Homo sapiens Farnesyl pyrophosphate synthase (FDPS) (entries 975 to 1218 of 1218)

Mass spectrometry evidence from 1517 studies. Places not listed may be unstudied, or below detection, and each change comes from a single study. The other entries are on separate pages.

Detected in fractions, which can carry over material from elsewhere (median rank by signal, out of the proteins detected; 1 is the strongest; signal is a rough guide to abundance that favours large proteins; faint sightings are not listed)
  pancreatic ductal adenocarcinoma cells, secretome  rank 700 of 3100 (1 study)
  HD-MB03 cells, nucleus  rank 620 of 2200 (1 study)
  COLO 205 cells, extracellular vesicles  rank 620 of 2100 (1 study)
  colorectal cancer cell lines, culture medium  rank 860 of 4100 (1 study)
  PC-3 cells, extracellular vesicles  rank 840 of 3600 (1 study)
  pancreatic cancer cell lines, nucleus  rank 750 of 2800 (1 study)
  fetal cortex cerebroids, insoluble extracellular matrix fraction  rank 710 of 2500 (1 study)
  KG-1a cells, SMA-resistant membranes  rank 730 of 2700 (1 study)
  HAP1 cells, mitochondria  rank 820 of 2700 (1 study)
  cancer-associated fibroblasts, culture medium  rank 1000 of 4100 (1 study)
  HEK293T cells, microsomes  rank 1300 of 6400 (1 study)
  colorectal cancer organoids, culture medium  rank 970 of 3700 (1 study)
  SHEP21N cells, membranes  rank 920 of 3200 (1 study)
  U2OS cells, mitochondrial membranes  rank 990 of 3600 (1 study)
  K562 cells, mitochondria  rank 940 of 3100 (1 study)
  U2OS cells, mitochondria-enriched membranes  rank 1000 of 3900 (1 study)
  cerebral cortex, synaptoneurosomes  rank 1300 of 5400 (1 study)
  SH-SY5Y cells, plasma membrane  rank 1300 of 4600 (1 study)
  neuroblastoma xenograft, plasma membrane  rank 1300 of 4300 (1 study)
  retina, RIPA buffer extract  rank 1300 of 4600 (1 study)
  iPSC-derived cardiac fibroblast matrix, decellularized extracellular matrix  rank 1500 of 5700 (1 study)
  LAPC-4 cells, extracellular vesicles  rank 1500 of 5600 (1 study)
  fibroblasts, cytosol  rank 1600 of 6100 (1 study)

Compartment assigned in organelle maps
  cytosol  U2OS cells, NCI-H2009 cells, Flp-In 293 cells, HFFF2 cells, SGBS adipocytes, SGBS preadipocytes, THP-1 cells, iNeurons, iPSC-CMs, A549 cells
  cytoplasm  MRC-5 cells, fibroblasts, liver

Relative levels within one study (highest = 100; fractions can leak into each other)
  HCC1569 cells 100, HCC70 cells 89, HCC1187 cells 83, BT-549 cells 61, down to LCC2 cells 39
  HCC2157 cells 100, HCC1599 cells 77, MDA-MB-468 cells 74, BT-549 cells 70, down to HCC1937 cells 45
  induced pluripotent stem cells 100, HT-29 cells 54, RKO cells 52
  PL-21 cells 100, PLB-985 cells 82, MV4-11 cells 77, OCI-AML5 cells 68, down to NB4 cells 23
  SH-4 cells 100, G-361 cells 67, SK-MEL-1 cells 51, SK-MEL-3 cells 47, down to RPMI-7951 cells 27
  COR-L24 cells 100, TT cells 31, KYSE-270 cells 20, SU.86.86 cells 15
  Hs 766T cells 100, PL45 cells 41, AsPC-1 cells 36, MIA PaCa-2 cells 14
  foreskin fibroblasts 100, 2102Ep cells 39, embryonic stem cells 34
  Jurkat cells 100, SK-N-AS cells 66, CAL-33 cells 33, HEK293T cells 28
  Hep3B cells 100, Huh7 cells 64, PLC/PRF/5 cells 42, PH5CH hepatocytes 38, down to SNU-182 cells 14
  Jurkat cells 100, NCI-H2030 cells 86, SK-MEL-147 cells 75, K562 cells 55, down to SK-MEL-2 cells 26
  MM.1S cells extracellular vesicles 100, U266 cells extracellular vesicles 38, H929 cells extracellular vesicles 27
  lung cancer cell lines culture medium 100, pancreatic cancer cell lines culture medium 66, colorectal cancer cell lines culture medium 54, cancer-associated fibroblasts culture medium 50
  HPAC cells 100, Panc 10.05 cells 92, MIA PaCa-2 cells 53, AsPC-1 cells 37, down to PANC-1 cells 25
  Hep3B cells 100, Huh7 cells 64, PLC/PRF/5 cells 42, PH5CH cells 38, down to SNU-182 cells 14
  astrocytes 100, GIN8 cells 29, GIN31 cells 9, GIN28 cells 4
  GIN8 cells membranes 100, astrocytes membranes 80, GIN31 cells membranes 40, GIN28 cells membranes 37
  A2780 cells 100, NIH:OVCAR-3 cells 63, IGROV1 cells 54, JHOC-5 cells 52, down to KURAMOCHI cells 28
  fractions of neural stem cells: cytosol 100, whole 88, nucleus 14
  MCF10A cells 100, BT-549 cells 40, MDA-MB-231 cells 37
  fractions of HEK293T cells: whole 100, microsomes 72, REEP5-positive ER membrane vesicles 50
  fractions of MDA-MB-231 cells: blebbisomes 100, motile vesicles 100, large extracellular vesicles 93, small extracellular vesicles 33

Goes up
  PeS-9 (4 µM, 48 h) vs DMSO vehicle [human 22Rv1 prostate cancer cells]: 1.6-fold (n=3)
  22Rv1 prostate cancer cells vs benign RWPE-1 cells, both in MEM [human 22Rv1 prostate cancer cells vs human RWPE-1 benign prostate epithelial cells]: 2.1-fold (n=3)
  3D spheroid culture vs 2D monolayer culture [human A2780 ovarian cancer cells]: 13-fold (n=3)
  gefitinib (48 h) vs untreated, both with BCL6 siRNA [human A431 epidermoid carcinoma cells]: 1.4-fold (n=3)
  adrenocortical tumour vs normal adrenal tissue [adrenal gland tissue from children]: 3.7-fold (n=32)
  EBV infection (2 days) vs uninfected [primary B cells isolated from human peripheral blood and cultured]: 1.5-fold (n=3)
  EBV infection (4 days) vs uninfected [primary B cells isolated from human peripheral blood and cultured]: 2.1-fold (n=3)
  EBV infection (7 days) vs uninfected [primary B cells isolated from human peripheral blood and cultured]: 2.2-fold (n=3)
  EBV infection (14 days) vs uninfected [primary B cells isolated from human peripheral blood and cultured]: 2.2-fold (n=3)
  EBV infection (28 days) vs uninfected [primary B cells isolated from human peripheral blood and cultured]: 2-fold (n=3)
  SARS-CoV-2 infection (24 h) vs mock [human Calu-3 cells]: 1.8-fold (n=3)
  day 43 vs day 0 of differentiation [human cerebral organoids derived from stem cells]: 1.7-fold (n=4)
  day 70 vs day 0 of differentiation [human cerebral organoids derived from stem cells]: 1.6-fold (n=4)
  day 120 vs day 0 of differentiation [human cerebral organoids derived from stem cells]: 1.3-fold (n=4)
  subarachnoid hemorrhage vs control [cerebrospinal fluid from human patients]: 1.9-fold (n=4)
  1 µM Compound X (18 h) vs DMSO vehicle [primary human intrahepatic cholangiocytes grown in culture]: 2.2-fold (n=3)
  3 µM Compound X (18 h) vs DMSO vehicle [primary human intrahepatic cholangiocytes grown in culture]: 2.2-fold (n=3)
  48 h after BCR stimulation vs before stimulation [primary chronic lymphocytic leukemia B cells from peripheral blood of patients, cultured ex vivo]: 1.5-fold (n=6)
  96 h after BCR stimulation vs before stimulation [primary chronic lymphocytic leukemia B cells from peripheral blood of patients, cultured ex vivo]: 2.8-fold (n=6)
  differentiated cells vs stem cells [differentiated epithelial cells of human colon organoids grown in vitro vs stem cells of human colon organoids grown in vitro]: 2.1-fold (n=3)
  1% O2 vs 20% O2 for 7 days [primary human coronary artery endothelial cells cultured for 7 days]: 2-fold (n=5)
  Plasmax vs EMEM culture medium [human CRL-1620 brain cancer cells]: 2.5-fold (n=3)
  conversion into adipocyte-like cells vs non-converted fibroblasts [normal human dermal fibroblasts cultured in vitro]: 2.2-fold (n=6)
  rosiglitazone vs solvent control [adipocytes differentiated in culture from stromal vascular fraction cells of human subcutaneous adipose tissue]: 6.5-fold (n=7)
  eosinophilic esophagitis vs healthy control [esophageal epithelial biopsies from adults]: 1.9-fold (n=10)
  5 µM clomiphene citrate (24 h) vs untreated [secretome of human fallopian tube secretory epithelial cells expanded in culture from tubal tissue]: 3-fold (n=3)
  chloroquine vs untreated, both DDI2 knockout [human Hap1 cells]: 1.6-fold (n=2)
  CSC-enriched spheroids in serum-free 3D culture vs adherent parental cells in serum-containing medium [human HCT116 colorectal cancer cells]: 3.2-fold (n=3)
  heat shock vs control [crude chromatin fraction of human HEK293 cells]: 5.2-fold (n=3)
  heat shock followed by recovery vs control [crude chromatin fraction of human HEK293 cells]: 5.2-fold (n=3)
  Httex1 72Q-GFP vs GFP alone [urea-soluble insoluble fraction of human HEK293 cells transfected with huntingtin exon 1 constructs]: 3.2-fold (n=3)
  cysteine-free medium vs complete medium (24 h) [human HEK293T cells]: 1.5-fold (n=4)
  MG132 vs DMSO in cysteine-free medium [human HEK293T cells]: 2.7-fold (n=4)
  MLN4924 vs DMSO in cysteine-free medium [human HEK293T cells]: 1.8-fold (n=4)
  10 µM tebufenpyrad (24 h) vs DMSO solvent control [culture medium of differentiated human HepaRG cells]: 2.5-fold (n=3)
  serum starvation (0.01% FBS, 1 day) vs complete medium [proliferative early-passage human IMR90 lung fibroblasts]: 5.2-fold (n=3)
  iPSC 201B7 vs parental dermal fibroblasts [human induced pluripotent stem cells 201B7 vs human dermal fibroblasts HDF1388 in culture]: 1.6-fold (n=3)
  lesional vs non-lesional skin of psoriasis patients [laser-microdissected inner epidermis (excluding stratum corneum) of human skin biopsies]: 1.5-fold (n=8)
  CDS2 knockout vs control sgRNA [human K562 leukemia cells]: 1.6-fold (n=4)
  ATP6V1E1 knockdown vs non-targeting control [lysosomes isolated by Lyso-IP from human K562 CRISPRi cells (total lysosomal extract)]: 3-fold (n=3)
  50 µM forskolin (24 h) vs ethanol solvent control [human KGN granulosa tumor cells]: 1.5-fold (n=3)
  day 34 vs day 22 of differentiation [kidney organoids differentiated from human induced pluripotent stem cells]: 1.8-fold (n=3)
  differentiation day 4 (96 h) vs proliferating myoblasts (day -1) [immortalized human KM155C25 skeletal muscle satellite cells]: 2.1-fold (n=3)
  aortic valve stenosis vs mitral valve regurgitation [left ventricular myocardial tissue of human adults]: 1.7-fold (n=17)
  hepatocellular carcinoma vs intrahepatic cholangiocarcinoma on normal liver [fresh-frozen tumour tissue from patients with liver or bile duct cancers]: 2.6-fold (n=6)
  day 15 of differentiation vs day 0, wild type [human LUHMES cells differentiated towards neurons in culture]: 1.5-fold (n=3)
  FGF2 (24 h) vs control [human MCF-7 breast cancer cells]: 1.7-fold (n=3)
  FGF4 (24 h) vs control [human MCF-7 breast cancer cells]: 1.7-fold (n=3)
  cisplatin-resistant vs cisplatin-sensitive [human MDA-MB-231 triple-negative breast cancer cells]: 1.7-fold (n=3)
  palbociclib (7 days) vs DMSO, in serum-containing medium [human MDA-MB-231 breast cancer cells]: 2.5-fold (n=2)
  palbociclib (7 days) vs DMSO, serum-free medium for the last 24 h [human MDA-MB-231 breast cancer cells]: 2.1-fold (n=3)
  palbociclib (7 days) vs DMSO [serum-free culture medium of human MDA-MB-231 breast cancer cells]: 2.2-fold (n=3)
  POEA (24 h) vs water [human MUTZ-3-derived dendritic-like cells]: 2.3-fold (n=3)
  IGF1 supplementation vs none, day 3 of differentiation [primary human myotubes differentiated in culture from skeletal muscle myoblasts in serum-free medium]: 1.8-fold (n=4)
  IGF1 supplementation vs none, day 5 of differentiation [primary human myotubes differentiated in culture from skeletal muscle myoblasts in serum-free medium]: 2.1-fold (n=4)
  day 10 vs day 1 of differentiation, without IGF1 [primary human myotubes differentiated in culture from skeletal muscle myoblasts in serum-free medium]: 5.4-fold (n=4)
  day 10 vs day 1 of differentiation, with IGF1 [primary human myotubes differentiated in culture from skeletal muscle myoblasts in serum-free medium]: 4.9-fold (n=4)
  CDS2 knockout vs control sgRNA [human NCI-H2030 lung cancer cells]: 2.3-fold (n=4)
  3D neurosphere culture vs 2D monolayer culture [iPSC-derived neural stem cells from human donors]: 1.3-fold (n=5)
  radioresistant OE33R vs parental radiosensitive OE33P [human OE33 oesophageal adenocarcinoma cells]: 2.6-fold (n=4)
  doxycycline-induced CDS2 knockout vs DMSO vehicle [human OMM2.5 uveal melanoma cells expressing Cas9 with a doxycycline-inducible CDS2 sgRNA]: 2.4-fold (n=3)
  sotorasib plus JWJ-01-306 vs sotorasib alone (3 days) [human pancreatic ductal adenocarcinoma cells]: 1.9-fold (n=3)
  JWJ-01-306 (5 days) vs DMSO [human pancreatic ductal adenocarcinoma cells]: 2.8-fold (n=3)
  sotorasib plus JWJ-01-306 vs sotorasib alone (5 days) [human pancreatic ductal adenocarcinoma cells]: 2.7-fold (n=3)
  day 59 duct-like organoids vs day 13 pancreatic progenitors [pancreatic cells differentiated in vitro from human embryonic stem cell line HUES8]: 1.4-fold (n=3)
  48 h after enzymatic dissociation vs undissociated monolayer [human induced pluripotent stem cell-derived retinal pigment epithelium monolayers]: 1.9-fold (n=3)
  palbociclib alone (enlarged) vs palbociclib plus Torin1 for 6 days [human RPE1 cells arrested in G1 with palbociclib]: 1.6-fold (n=3)
  enlarged cells vs contact-inhibited cells, both in palbociclib for 6 days [human RPE1 cells arrested in G1 with palbociclib]: 1.6-fold (n=3)
  10-fold excess cysteine vs complete medium (24 h) [human SKBR3 cells]: 2.4-fold (n=3)
  CDS2 knockout vs control sgRNA [human SK-MEL-2 melanoma cells]: 1.9-fold (n=4)
  squamous cell carcinoma vs basal cell carcinoma [tumour interstitial fluid from human skin tumour biopsies]: 2-fold (n=7)
  1 µM ALGERNON (72 h) vs untreated [human U251 glioblastoma cells]: 1.7-fold (n=3)
  reconditioning with whole blood vs decellularized [tissue-engineered human veins]: 2.1-fold (n=15)

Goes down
  CR-1-31-B (10 nM, 36 h) vs DMSO [human A375 melanoma cells]: 1.5-fold (n=4)
  actinomycin D + nutlin-3a vs untreated [human A549 lung carcinoma cells (lysate)]: 3.1-fold (n=3)
  term vs second trimester gestation [extracellular vesicles isolated from human amniotic fluid]: 1.8-fold (n=6)
  osteogenic induction for 14 days vs growth medium (day 0), control shRNA cells [human ASC/TERT1 adipose-derived mesenchymal stem cells carrying a control shRNA vector]: 1.6-fold (n=3)
  BT-549 triple-negative breast cancer cells vs non-tumorigenic MCF-10A cells [human BT-549 breast cancer cells vs human MCF-10A breast epithelial cells]: 2.4-fold (n=9)
  interferon gamma (600 ng/ml, 48 h) vs DMSO vehicle control [colorectal cancer patient-derived organoid cells expanded in culture]: 1.6-fold (n=3)
  14 days of differentiation (PBS) vs undifferentiated [human neural stem cells differentiated in culture for 14 days vs human neural stem cells in culture]: 1.7-fold (n=3)
  30 days of differentiation vs undifferentiated stem cells [human neocortex-derived neuroepithelial stem cell cultures]: 4.8-fold (n=3)
  60 days of differentiation vs undifferentiated stem cells [human neocortex-derived neuroepithelial stem cell cultures]: 7.2-fold (n=3)
  90 days of differentiation vs undifferentiated stem cells [human neocortex-derived neuroepithelial stem cell cultures]: 5.3-fold (n=3)
  120 days of differentiation vs undifferentiated stem cells [human neocortex-derived neuroepithelial stem cell cultures]: 4.2-fold (n=2)
  embryoid body differentiation vs undifferentiated stem cells [embryoid bodies differentiated from human HS980 embryonic stem cells vs human HS980 embryonic stem cells]: 1.4-fold (n=3)
  differentiated glioma cells vs glioma stem-like cells [conditioned medium of patient-derived human glioblastoma cell lines MGG4, MGG6 and MGG8]: 4.2-fold (n=3)
  YRDC knockdown vs control knockdown, both in high threonine medium [human GSC456 glioblastoma stem cells]: 1.3-fold (n=4)
  ADAM12S overexpression vs ZsGreen control [human H1688 small cell lung cancer cells stably expressing ZsGreen]: 1.8-fold (n=3)
  conditioned medium from UVA-irradiated NHEK vs from non-irradiated NHEK [human HaCaT keratinocyte cell line]: 1.5-fold (n=7)
  formalin fixation vs fresh-frozen, 120 min heat incubation [human HEK293 cells]: 2.7-fold (n=4)
  chronic heat stress 39 °C for 4 days vs 37 °C, Hsp90α knockout [human HEK293T cells]: 1.7-fold (n=3)
  chronic heat stress 39 °C for 4 days vs 37 °C, Hsp90β knockout [human HEK293T cells]: 1.7-fold (n=3)
  PNPLA3-I148M vs wild-type PNPLA3 [human Hep3B hepatoma cells with endogenous PNPLA3 (HiBiT-tagged)]: 1.3-fold (n=8)
  high-dose deoxynivalenol vs DMSO vehicle [differentiated human HepaRG hepatocyte-like cells]: 1.5-fold (n=4)
  HNF4A DNA-binding domain deletion vs wild type, at day 9 [hepatic progenitor cells (day 9 of differentiation) derived from human embryonic stem cells]: 1.6-fold (n=4)
  vaccinia virus 4 h vs 18 h mock [human HFFF-TERT fibroblasts]: 1.3-fold (n=3)
  vaccinia virus 18 h vs 18 h mock [human HFFF-TERT fibroblasts]: 1.4-fold (n=3)
  PHD2 and GSTP1 double knockout vs control [human HT29 colorectal cancer cells]: 2-fold (n=3)
  50 µM mitragynine (24 h) vs DMSO vehicle [human HT-29 colorectal adenocarcinoma cells]: 1.6-fold (n=5)
  induced hepatocytes vs iPSCs, both control [induced hepatocytes differentiated from human iPSCs in culture vs human induced pluripotent stem cells]: 1.8-fold (n=5)
  Ngn2-induced neurons (18 days) vs hiPSCs [human hiPSC-derived Ngn2-induced neurons vs human hiPSCs]: 2.2-fold (n=2)
  day 4 vs day 0 of neuronal differentiation [H9 human embryonic stem cells differentiating into induced neurons by NGN2 induction]: 1.6-fold (n=2)
  day 6 vs day 0 of neuronal differentiation [H9 human embryonic stem cells differentiating into induced neurons by NGN2 induction]: 1.6-fold (n=2)
  day 12 vs day 0 of neuronal differentiation [H9 human embryonic stem cells differentiating into induced neurons by NGN2 induction]: 1.4-fold (n=2)
  9 days of differentiation vs undifferentiated iPSCs [human iPSC-derived NGN2-induced glial-free excitatory neurons (igNeurons) differentiated from iPSCs]: 2.1-fold (n=3)
  pro-fibrotic conditions (no bFGF, higher seeding density) vs control (bFGF) [decellularized extracellular matrix deposited by iPSC-derived cardiac fibroblasts]: 2.2-fold (n=3)
  day 5 vs day 3 of doxycycline-induced NGN3 differentiation [human NGN3-inducible iPSC-derived neurons (NGN3m line) differentiated in culture]: 2-fold (n=3)
  day 7 of differentiation vs day 0 iPSCs [human Ff-I01 iPSCs differentiated into hepatocyte-like cells in 2D culture]: 2.2-fold (n=3)
  day 9 of differentiation vs day 0 iPSCs [human Ff-I01 iPSCs differentiated into hepatocyte-like cells in 2D culture]: 2.2-fold (n=3)
  day 11 of differentiation vs day 0 iPSCs [human Ff-I01 iPSCs differentiated into hepatocyte-like cells in 2D culture]: 2.8-fold (n=3)
  day 13 of differentiation vs day 0 iPSCs [human Ff-I01 iPSCs differentiated into hepatocyte-like cells in 2D culture]: 1.5-fold (n=3)
  apical-out suspension culture vs Matrigel culture, both in differentiation medium for 6 days [human jejunal enteroids derived from adult stem cells]: 2-fold (n=4)
  erdafitinib-resistant vs parental [human JMSU1 bladder cancer cells]: 1.6-fold (n=3)
  chronic BRAF-inhibitor resistant vs parental, both DMSO-treated [human K029A melanoma cells]: 2-fold (n=3)
  MYLIP knockdown vs non-targeting control [lysosomes isolated by Lyso-IP from human K562 CRISPRi cells (total lysosomal extract)]: 1.6-fold (n=3)
  lymphocyte-rich hepatocellular carcinoma vs adjacent normal tissue [formalin-fixed paraffin-embedded liver tissue from patients with hepatocellular carcinoma]: 1.6-fold (n=13)
  severe alcohol-related hepatitis vs healthy liver [RIPA-soluble protein fraction of human liver tissue]: 3.2-fold (n=11)
  alcohol-related cirrhosis vs healthy liver [RIPA-soluble protein fraction of human liver tissue]: 2.2-fold (n=11)
  severe alcohol-related hepatitis vs healthy liver [RIPA-insoluble protein fraction of human liver tissue]: 2.2-fold (n=11)
  apalutamide-resistant vs parental [human LNCaP prostate cancer cells grown as 3D organoids in matrix]: 1.7-fold (n=4)
  LNCaP prostate cancer cells vs benign RWPE-1 cells, both in MEM [human LNCaP prostate cancer cells vs human RWPE-1 benign prostate epithelial cells]: 2-fold (n=3)
  idiopathic pulmonary fibrosis vs control [lung tissue biopsies from adult patients]: 1.9-fold (n=11)
  tamoxifen-resistant (TAMR) vs parental, both serum-starved and unstimulated [human MCF7 breast cancer cells]: 1.7-fold (n=3)
  fixed for 24 h (1) vs fresh [single human MDA cells]: 1.6-fold (n=19)
  MDA-MB-231 triple-negative breast cancer cells vs non-tumorigenic MCF-10A cells [human MDA-MB-231 breast cancer cells vs human MCF-10A breast epithelial cells]: 2.7-fold (n=9)
  formalin-fixed paraffin-embedded vs fresh frozen preservation [WHO grade I meningioma tumour tissue from patients]: 1.7-fold (n=8)
  PMA vs untreated [human MO3.13 oligodendroglial cell line]: 1.5-fold (n=3)
  day 120 vs day 40 in hSYN1::dTomato+ neurons [hSYN1::dTomato-positive cells FACS-sorted from telencephalic organoids grown from human H9 dual reporter stem cells]: 1.5-fold (n=3)
  500 nM brequinar (7 days) vs DMSO [human PaTu-8902 pancreatic cancer cells]: 1.4-fold (n=3)
  5 uM brequinar (7 days) vs DMSO [human PaTu-8902 pancreatic cancer cells]: 1.4-fold (n=3)
  PC3 prostate cancer cells vs benign RWPE-1 cells, both in MEM [human PC3 prostate cancer cells vs human RWPE-1 benign prostate epithelial cells]: 1.6-fold (n=3)
  castration-resistant VCaP-CR vs hormone-naive VCaP tumours [orthotopic tumours from human VCaP prostate cancer cells grown in the prostate of male nude mice]: 1.9-fold (n=3)
  day 8 vs day 0 of neuronal induction, 3D culture [human ReNcell neural stem cells differentiated into neurons]: 1.6-fold (n=2)
  day 18 vs day 0 of neuronal induction, 3D culture [human ReNcell neural stem cells differentiated into neurons]: 1.9-fold (n=2)
  10 µM TBBPA vs DMSO (8 days) [in vitro differentiated human SGBS adipocytes]: 1.5-fold (n=4)
  retinoic acid (7 days) vs vehicle [human SH-SY5Y neuroblastoma cells]: 1.6-fold (n=3)
  retinoic acid in 10% FBS for 6 days vs undifferentiated [human SH-SY5Y neuroblastoma cells]: 1.9-fold (n=3)
  PRDX6 knockout vs wild type [human SNU475 hepatocarcinoma cells]: 1.8-fold (n=4)
  MZ1-resistant vs parental [human SUM159 breast cancer cells]: 1.5-fold (n=4)
  day 120 vs day 90 [intact dorsal forebrain-enriched telencephalic organoids grown from human H9 embryonic stem cells]: 1.3-fold (n=3)
  PMA-differentiated M0 macrophages vs undifferentiated THP-1 monocytes [PMA-differentiated human THP-1 macrophages vs human THP-1 cells]: 1.7-fold (n=3)
  temozolomide for 21 days vs untreated [human U251 glioblastoma cells under continuous temozolomide treatment]: 1.6-fold (n=5)
  U266 EVs vs MM.1s EVs [extracellular vesicles from human U266 multiple myeloma cells vs extracellular vesicles from human MM.1s multiple myeloma cells]: 2.2-fold (n=3)
  H2O2 (60 min) vs untreated [chromatin fraction of human U2OS cells]: quantified only in untreated (n=4)
  TNF plus Smac mimetic plus IDN-6556 (7 h) vs untreated [culture supernatant of human U937 cells]: 1.6-fold (n=4)
  apalutamide vs vehicle control [human VCaP prostate cancer cells]: 1.5-fold (n=2)
  TA shRNA knockdown vs no knockdown, both with doxycycline for 9 days [human WaGa Merkel cell carcinoma cells]: 1.8-fold (n=3)
  TA shRNA knockdown vs wild type (10 days) [human WaGa Merkel cell carcinoma cells]: 1.6-fold (n=3)

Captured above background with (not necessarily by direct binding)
  FLAG-AK2 pull-down vs empty vector pull-down, both SDA crosslinked in cells [anti-FLAG pull-downs from human 293 cells transfected with FLAG-AK2 vs anti-FLAG pull-downs from human 293 cells transfected with empty vector]: 2.3-fold (n=3)
  NDUFA9 pull-down vs mitochondrial-targeted control, empty vector, DMSO [streptavidin pull-downs of mitochondrial fractions from human cultured cells expressing TurboID (BF) fusions]: quantified only in NDUFA9 empty DMSO (n=3)
  anti-FLAG (FLAG-TCF7L1) pull-down vs IgG control [chromatin immunoprecipitates from doxycycline-induced human H9-TCF7L1 embryonic stem cells]: quantified only in FLAG-TCF7L1 (n=3)
  PARP10 pull-down vs control pull-down [His-PARP10 pull-downs from human HCT116 cell lysate]: 2-fold (n=4)
  HA-CCDC127 pull-down vs mock, both in FAM136A knockout cells [anti-HA immunoprecipitates from human HEK293 Flp-In T-REx FAM136A knockout cells grown on glucose]: 3.5-fold (n=4)
  Ap3A photoaffinity probe with UV vs beads only [streptavidin pull-downs from human HEK293T cell lysate]: quantified only in Ap3A probe (n=3)
  Ap3A photoaffinity probe vs control compound con-1 [streptavidin pull-downs from human HEK293T cell lysate]: quantified only in Ap3A probe (n=3)
  FAM134C homodimer pull-down vs Venus fragments alone [anti-GFP pull-downs from human HEK293T cells transiently expressing split-Venus fragments]: 2.5-fold (n=3)
  SFB-FAM134B pull-down vs SFB-empty pull-down, both with non-targeting siRNA [pull-downs of SFB-tagged proteins from human HEK293T cells]: 2.7-fold (n=3)
  AIFM1-HA pull-down vs mock [anti-HA pull-downs from human HEK293T AIFM1 knockout cells]: 7.2-fold (n=4)
  STAT1-TurboID vs TurboID-GFP, no IFN-α2 [streptavidin pull-downs of biotinylated proteins from human MRC-5/hTERT lung fibroblasts expressing TurboID fusions]: 3.1-fold (n=3)
  PP-2 probe (5 µM) vs null probe (20 µM) [biotin-azide Neutravidin pull-downs of photo-crosslinked probe-labelled proteins from human SJSA-1 cells]: 2.3-fold (n=4)
  probe PP-2 vs parent compound without probe [biotin-neutravidin enrichments of photo-crosslinked, clicked proteins from human SJSA-1 osteosarcoma cells]: 2.5-fold (n=4)

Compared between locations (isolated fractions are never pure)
  embryonal carcinoma cells vs foreskin fibroblasts [Homo sapiens]: 2.3-fold lower (n=3)
  primary adipocytes vs stromal vascular fraction [Homo sapiens]: 2-fold lower (n=7)
  density fraction 7 (mitochondria-enriched EVs) vs fraction 4 (endo-lysosomal-enriched EVs) [extracellular vesicles isolated by density gradient from postmortem brain tissue of individuals with Alzheimer's disease]: 1.9-fold lower (n=8)
  density fraction 8 vs fraction 1 [extracellular vesicles isolated by density gradient from postmortem brain tissue of individuals with Alzheimer's disease]: 2.5-fold lower (n=5)
  nucleus vs cytosol, resting cells [Homo sapiens CD4+ T cells]: 4.9-fold lower (n=3)
  membrane/organelle fraction vs cytosol, resting cells [Homo sapiens CD4+ T cells]: 3.6-fold lower (n=3)
  cortical plate vs ventricular zone [microdissected layers of human developing neocortex]: 2.2-fold lower (n=4, technical repeats)
  nucleus vs cytoplasm in mock-infected cells [Homo sapiens cultured cells]: 6.2-fold lower (n=4)
  supermeres vs extracellular vesicle pellet, 2D culture [conditioned medium of human DiFi colorectal cancer cells]: 6.7-fold higher (n=3)
  embryonic stem cells vs foreskin fibroblasts [Homo sapiens]: 2.9-fold lower (n=3)
  epithelium overlying fibroblastic foci vs IPF alveoli [laser-capture microdissected formalin-fixed lung tissue from humans]: 1.6-fold lower (n=11)
  fibroblasts vs embryonic stem cells [Homo sapiens]: 2.1-fold lower (n=3)
  fibroblasts vs iPSCs [Homo sapiens]: 1.6-fold lower (n=3)
  foreskin fibroblasts vs HS980 embryonic stem cells [Homo sapiens]: 1.5-fold lower (n=3)
  nuclear vs cytoplasmic fraction, mock-infected [Homo sapiens foreskin fibroblasts]: 18-fold lower (n=3)
  HCT116 vs HCT15 cells, both with BSA vehicle [Homo sapiens]: 2-fold lower (n=6)
  nuclear fraction vs cytoplasmic fraction [Homo sapiens HEK293F cells]: 13-fold lower (n=4)
  microsomes vs cell lysate [human HEK293T cells expressing cleavable epitope-tagged REEP5]: 1.4-fold lower (n=3)
  microsomes vs cell lysate [human HEK293T cells expressing cleavable epitope-tagged SEC61b]: 1.8-fold lower (n=3)
  HLE cells vs PH5CH hepatocytes [Homo sapiens]: 1.7-fold lower (n=3)
  HT-29 cells vs iPSCs [Homo sapiens]: 1.8-fold lower (n=3)
  Huh-7 Lunet hepatoma cells vs HEK293 cells [Homo sapiens]: 3.8-fold higher (n=4)
  KURAMOCHI vs OVSAHO cells [Homo sapiens]: 1.5-fold lower (n=6)
  KURAMOCHI vs NIHOVCAR3 cells [Homo sapiens]: 2.3-fold lower (n=6)
  MoVes vs small EVs [extracellular vesicles from human MDA-MB-231 breast cancer cells]: 3.1-fold higher (n=3)
  monocytes vs CD8+ T cells [Homo sapiens]: 2-fold higher (n=4)
  nucleus vs whole cell input [human neural stem cells]: 4.7-fold lower (n=4)
  nucleus vs cytosol [human neural stem cells]: 6.1-fold lower (n=4)
  stroma vs tumor epithelium [Homo sapiens]: 1.6-fold lower (n=15)
  RKO cells vs iPSCs [Homo sapiens]: 1.9-fold lower (n=3)
  small extracellular vesicles vs cell lysate [human SW480 colorectal cancer cells]: 4.8-fold higher (n=3)
  large extracellular vesicles vs cell lysate [human SW480 colorectal cancer cells]: 6.4-fold higher (n=3)
  small membrane-bound remnants vs cell lysate [human SW480 colorectal cancer cells]: 4-fold higher (n=3)
  large extracellular vesicles vs cell lysate [human SW620 colorectal cancer cells]: 2.4-fold higher (n=3)
  extruded nanovesicles vs whole cell lysate [Homo sapiens trophectoderm stem cells]: 6.8-fold lower (n=5)

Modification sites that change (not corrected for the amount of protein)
  S147 phosphorylation (P14324): 30 min anti-IgM stimulation vs unstimulated, both with DMSO solvent [human BL-2 Burkitt lymphoma cells]: 1.7-fold higher (n=2)